Proteome of evolved formatotrophic Escherichia coli K4Me1 versus the parental K4e strain (rows 1–203 of 407)

K4e is an engineered Escherichia coli that grows on formate through the reductive glycine pathway, using a Pseudomonas NAD-dependent formate dehydrogenase for energy. K4Me1 comes from a strain in which that enzyme was replaced by the multi-subunit, molybdenum-dependent formate dehydrogenase of Cupriavidus necator, expressed from an IPTG-inducible plasmid. That strain was then briefly evolved on formate. K4Me1 carries a lac operator mutation that raises cnFDH expression and a point mutation in rpoC, the RNA polymerase β′ subunit.

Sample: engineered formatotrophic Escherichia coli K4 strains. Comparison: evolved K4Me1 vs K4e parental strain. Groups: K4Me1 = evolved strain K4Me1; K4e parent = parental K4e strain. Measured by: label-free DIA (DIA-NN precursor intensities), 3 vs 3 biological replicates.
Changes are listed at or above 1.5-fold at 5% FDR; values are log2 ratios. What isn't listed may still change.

Of 1368 proteins compared, 215 were higher and 192 lower in “K4Me1” than in “K4e parent”.

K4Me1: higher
Gene,Protein name,Log2 ratio,Same direction in
lacI,Lactose operon repressor,+8.3,3/3
fdsA,Formate dehydrogenase,+5.2,3/3
msrB,Peptide methionine sulfoxide reductase MsrB,+4.5,3/3
lamB,Maltoporin,+4.1,3/3
malE,Maltose-binding periplasmic protein,+3.9,3/3
ydeN,Uncharacterized sulfatase YdeN,+3.9,3/3
lplA,Lipoate-protein ligase A,+3.8,3/3
tdk,Thymidine kinase,+3.7,3/3
mglA,Galactose/methyl galactoside import ATP-binding protein MglA,+3.5,3/3
prkB,Probable phosphoribulokinase,+3.3,2/2
aphA,Class B acid phosphatase,+3.1,3/3
nanE,Putative N-acetylmannosamine-6-phosphate 2-epimerase,+3.1,3/3
fadB,Fatty acid oxidation complex subunit alpha,+3.0,3/3
gloB,Hydroxyacylglutathione hydrolase,+3.0,3/3
btuB,Vitamin B12 transporter BtuB,+3.0,3/3
yjcH,Inner membrane protein YjcH,+2.9,3/3
fadA,3-ketoacyl-CoA thiolase,+2.8,3/3
atpC,ATP synthase epsilon chain,+2.5,3/3
tnaA,Tryptophanase,+2.5,3/3
fadL,Long-chain fatty acid transport protein,+2.5,3/3
rluC,Ribosomal large subunit pseudouridine synthase C,+2.4,3/3
cycA,D-serine/D-alanine/glycine transporter,+2.4,3/3
yceI,Protein YceI,+2.3,3/3
hmp,Flavohemoprotein,+2.3,3/3
hsdR,Type I restriction enzyme EcoKI R protein,+2.2,3/3
ribB,"3,4-dihydroxy-2-butanone 4-phosphate synthase",+2.1,3/3
ugpB,sn-glycerol-3-phosphate-binding periplasmic protein UgpB,+2.1,3/3
mglB,D-galactose-binding periplasmic protein,+2.1,3/3
murQ,N-acetylmuramic acid 6-phosphate etherase,+2.1,3/3
xylF,D-xylose-binding periplasmic protein,+2.1,3/3
yecS,Inner membrane amino-acid ABC transporter permease protein YecS,+2.1,3/3
nagZ,Beta-hexosaminidase,+2.1,3/3
ppiA,Peptidyl-prolyl cis-trans isomerase A,+2.0,3/3
ompF,Outer membrane protein F,+2.0,3/3
fadI,3-ketoacyl-CoA thiolase,+2.0,3/3
ynfB,UPF0482 protein YnfB,+2.0,3/3
acs,Acetyl-coenzyme A synthetase,+2.0,3/3
mmuM,Homocysteine S-methyltransferase,+2.0,3/3
uidA,Beta-glucuronidase,+1.9,3/3
acrB,Multidrug efflux pump subunit AcrB,+1.9,3/3
rbsK,Ribokinase,+1.8,3/3
acrA,Multidrug efflux pump subunit AcrA,+1.8,3/3
phoE,Outer membrane pore protein E,+1.8,2/2
mppA,Periplasmic murein peptide-binding protein,+1.8,3/3
ydcI,Uncharacterized HTH-type transcriptional regulator YdcI,+1.8,3/3
treA,Periplasmic trehalase,+1.8,3/3
livF,High-affinity branched-chain amino acid transport ATP-binding protein LivF,+1.8,3/3
anmK,Anhydro-N-acetylmuramic acid kinase,+1.8,3/3
ytfJ,Uncharacterized protein YtfJ,+1.8,3/3
fucI,L-fucose isomerase,+1.7,3/3
tesA,Acyl-CoA thioesterase I,+1.7,3/3
ftnA,Ferritin-1,+1.7,3/3
slmA,Nucleoid occlusion factor SlmA,+1.7,3/3
rnk,Regulator of nucleoside diphosphate kinase,+1.7,3/3
uxuB,D-mannonate oxidoreductase,+1.6,3/3
fdhE,Protein FdhE,+1.6,3/3
nuoL,NADH-quinone oxidoreductase subunit L,+1.6,3/3
ydcS,Putative ABC transporter periplasmic-binding protein YdcS,+1.6,3/3
glnH,Glutamine-binding periplasmic protein,+1.6,3/3
udk,Uridine kinase,+1.6,3/3
creA,Protein CreA,+1.6,3/3
purU,Formyltetrahydrofolate deformylase,+1.6,3/3
actP,Cation/acetate symporter ActP,+1.6,3/3
argT,Lysine-arginine-ornithine-binding periplasmic protein,+1.6,3/3
nagE,PTS system N-acetylglucosamine-specific EIICBA component,+1.6,3/3
livK,Leucine-specific-binding protein,+1.5,3/3
yceD,Uncharacterized protein YceD,+1.5,3/3
yeeN,Probable transcriptional regulatory protein YeeN,+1.5,3/3
rspA,Starvation-sensing protein RspA,+1.5,3/3
gltI,Glutamate/aspartate periplasmic-binding protein,+1.5,3/3
fadJ,Fatty acid oxidation complex subunit alpha,+1.5,3/3
minE,Cell division topological specificity factor,+1.5,3/3
cpdB,"2',3'-cyclic-nucleotide 2'-phosphodiesterase/3'-nucleotidase",+1.5,3/3
yeaD,Putative glucose-6-phosphate 1-epimerase,+1.5,3/3
pyrH,Uridylate kinase,+1.5,3/3
folX,"D-erythro-7,8-dihydroneopterin triphosphate epimerase",+1.4,3/3
glpK,Glycerol kinase,+1.4,3/3
yffS,Uncharacterized protein YffS,+1.4,3/3
fumC,Fumarate hydratase class II,+1.4,3/3
bglX,Periplasmic beta-glucosidase,+1.4,3/3
hdhA,7-alpha-hydroxysteroid dehydrogenase,+1.4,3/3
glnQ,Glutamine transport ATP-binding protein GlnQ,+1.4,3/3
aldA,Lactaldehyde dehydrogenase,+1.4,3/3
fadD,Long-chain-fatty-acid--CoA ligase,+1.4,3/3

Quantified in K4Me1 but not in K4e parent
Gene,Description,Replicates detected
fdsB,NAD-dependent formate dehydrogenase beta subunit,3/3
malM,Maltose operon periplasmic protein,3/3
fdhD,Sulfur carrier protein FdhD,3/3
fadE,Acyl-coenzyme A dehydrogenase,3/3
fucU,L-fucose mutarotase,3/3
dtd,D-tyrosyl-tRNA(Tyr) deacylase,3/3
surE,5'/3'-nucleotidase SurE,3/3
yecC,Uncharacterized amino-acid ABC transporter ATP-binding protein YecC,3/3
metR,HTH-type transcriptional regulator MetR,3/3
alsB,D-allose-binding periplasmic protein,3/3
malK,Maltose/maltodextrin import ATP-binding protein MalK,3/3
qorB,Quinone oxidoreductase 2,3/3
garR,2-hydroxy-3-oxopropionate reductase,3/3
putP,Sodium/proline symporter,3/3
apbE,Thiamine biosynthesis lipoprotein ApbE,3/3
oppF,Oligopeptide transport ATP-binding protein OppF,3/3
pldA,Phospholipase A1,3/3
oppD,Oligopeptide transport ATP-binding protein OppD,3/3
yagE,Probable 2-keto-3-deoxy-galactonate aldolase YagE,3/3
rssB,Regulator of RpoS,3/3

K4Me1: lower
Gene,Protein name,Log2 ratio,Same direction in
rmf,Ribosome modulation factor,-5.4,2/2
mdtF,Multidrug resistance protein MdtF,-5.1,2/2
ulaF,L-ribulose-5-phosphate 4-epimerase UlaF,-4.5,2/2
mdtE,Multidrug resistance protein MdtE,-4.5,2/2
treF,Cytoplasmic trehalase,-4.1,2/2
gadA,Glutamate decarboxylase alpha,-4.0,3/3
miaB,(Dimethylallyl)adenosine tRNA methylthiotransferase MiaB,-4.0,2/2
yjjV,Uncharacterized deoxyribonuclease YjjV,-4.0,2/2
gadB,Glutamate decarboxylase beta,-4.0,3/3
folM,Dihydrofolate reductase FolM,-3.6,3/3
hdeA,Acid stress chaperone HdeA,-3.6,3/3
rlmN,Dual-specificity RNA methyltransferase RlmN,-3.4,3/3
glsA1,Glutaminase 1,-3.3,3/3
slp,Outer membrane protein slp,-3.0,3/3
gadC,Probable glutamate/gamma-aminobutyrate antiporter,-3.0,3/3
potA,Spermidine/putrescine import ATP-binding protein PotA,-2.8,3/3
loiP,Metalloprotease LoiP,-2.8,2/2
entF,Enterobactin synthase component F,-2.7,3/3
thyA,Thymidylate synthase,-2.7,3/3
thiG,Thiazole synthase,-2.7,2/2
cca,Multifunctional CCA protein,-2.6,3/3
cbpA,Curved DNA-binding protein,-2.4,3/3
sufD,FeS cluster assembly protein SufD,-2.4,3/3
pqiB,Paraquat-inducible protein B,-2.4,3/3
rsmJ,Ribosomal RNA small subunit methyltransferase J,-2.3,2/2
cysH,Phosphoadenosine phosphosulfate reductase,-2.3,3/3
yhjG,Uncharacterized protein YhjG,-2.3,3/3
clpB,Chaperone protein ClpB,-2.2,3/3
copA,Copper-exporting P-type ATPase A,-2.2,3/3
hdeB,Acid stress chaperone HdeB,-2.1,3/3
gor,Glutathione reductase,-2.1,3/3
deaD,ATP-dependent RNA helicase DeaD,-2.0,2/2
yebV,Uncharacterized protein YebV,-2.0,3/3
sra,Stationary-phase-induced ribosome-associated protein,-2.0,3/3
aidB,Putative acyl-CoA dehydrogenase AidB,-2.0,3/3
dnaK,Chaperone protein DnaK,-1.9,3/3
mscM,Miniconductance mechanosensitive channel MscM,-1.9,3/3
spoT,Bifunctional (p)ppGpp synthase/hydrolase SpoT,-1.9,3/3
ibpA,Small heat shock protein IbpA,-1.9,3/3
yiiM,Protein YiiM,-1.9,3/3
yhgF,Protein YhgF,-1.9,3/3
purK,N5-carboxyaminoimidazole ribonucleotide synthase,-1.8,3/3
adhP,"Alcohol dehydrogenase, propanol-preferring",-1.8,3/3
hslU,ATP-dependent protease ATPase subunit HslU,-1.8,3/3
ygaM,Uncharacterized protein YgaM,-1.7,3/3
yjcD,Putative permease YjcD,-1.7,3/3
pcnB,Poly(A) polymerase I,-1.7,3/3
corC,Magnesium and cobalt efflux protein CorC,-1.7,3/3
ghrB,Glyoxylate/hydroxypyruvate reductase B,-1.7,3/3
rpmF,50S ribosomal protein L32,-1.6,3/3
leuC,3-isopropylmalate dehydratase large subunit,-1.6,3/3
pncB,Nicotinate phosphoribosyltransferase,-1.6,3/3
prlC,Oligopeptidase A,-1.6,3/3
yiaJ,HTH-type transcriptional regulator YiaJ,-1.6,2/2
phnB,Protein PhnB,-1.6,3/3
rlmJ,Ribosomal RNA large subunit methyltransferase J,-1.6,3/3
ybgJ,Uncharacterized protein YbgJ,-1.6,3/3
sufB,FeS cluster assembly protein SufB,-1.6,3/3
yahK,Aldehyde reductase YahK,-1.5,3/3
groL,60 kDa chaperonin,-1.5,3/3
tyrA,T-protein,-1.5,3/3
htpG,Chaperone protein HtpG,-1.5,3/3
tktB,Transketolase 2,-1.5,3/3
ycaC,Uncharacterized protein YcaC,-1.4,3/3
ibpB,Small heat shock protein IbpB,-1.4,3/3
ycjF,UPF0283 membrane protein YcjF,-1.4,3/3
metK,S-adenosylmethionine synthase,-1.4,3/3
lolE,Lipoprotein-releasing system transmembrane protein LolE,-1.4,3/3
yiaF,Uncharacterized protein YiaF,-1.3,3/3
pyrD,Dihydroorotate dehydrogenase (quinone),-1.3,3/3
purF,Amidophosphoribosyltransferase,-1.3,3/3
tsaB,tRNA threonylcarbamoyladenosine biosynthesis protein TsaB,-1.3,3/3
uvrA,UvrABC system protein A,-1.3,3/3
pflB,Formate acetyltransferase 1,-1.3,3/3
talA,Transaldolase A,-1.3,3/3
lptG,Lipopolysaccharide export system permease protein LptG,-1.3,3/3
yhjJ,Protein YhjJ,-1.3,3/3
ispG,4-hydroxy-3-methylbut-2-en-1-yl diphosphate synthase,-1.2,3/3
gpsA,Glycerol-3-phosphate dehydrogenase,-1.2,3/3
apt,Adenine phosphoribosyltransferase,-1.2,3/3
nudC,NADH pyrophosphatase,-1.2,3/3
entB,Isochorismatase,-1.2,3/3
rpmE,50S ribosomal protein L31,-1.2,3/3

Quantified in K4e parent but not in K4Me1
Gene or accession,Name,Replicates detected
LAGYAGDVWFPQPAPK,Formate dehydrogenase,3/3
LALTAGIGSDHVDLQSAIDR,Formate dehydrogenase,3/3
ELNLTWHATR,Formate dehydrogenase,3/3
EILECFFEGR,Formate dehydrogenase,3/3
LAPFDVHLHYTDR,Formate dehydrogenase,3/3
VLCVLYDDPVDGYPK,Formate dehydrogenase,3/3
PIRDEYLIVQGGALAGTGAHSYSK,Formate dehydrogenase,3/3
ELVDADVVISQPFWPAYLTPER,Formate dehydrogenase,3/3
IDHYPGGQTLPTPK,Formate dehydrogenase,3/3
YLESNGHTLVVTSDKDGPDSVFER,Formate dehydrogenase,3/3
GGWNIADCVSHAYDLEAMHVGTVAAGR,Formate dehydrogenase,3/3
NYLPSHEWAR,Formate dehydrogenase,3/3
AIDFTPGQLLGSVSGELGLR,Formate dehydrogenase,3/3
gadE,Transcriptional regulator GadE,3/3
cfa,Cyclopropane-fatty-acyl-phospholipid synthase,3/3
yiaG,Uncharacterized HTH-type transcriptional regulator YiaG,3/3

Most of these differences also separate the unevolved cnFDH strain from K4e, so they mainly reflect the enzyme and plasmid swap rather than the evolution. The Pseudomonas formate dehydrogenase was detected only in K4e, and the C. necator subunits FdsA and FdsB are higher in K4Me1. Acid-resistance proteins (GadA, GadB, GadC, HdeA), the MdtE/MdtF efflux pump and Rmf are lower, while maltose-uptake proteins (LamB, MalE, MalK, MalM) and fatty acid degradation enzymes are higher.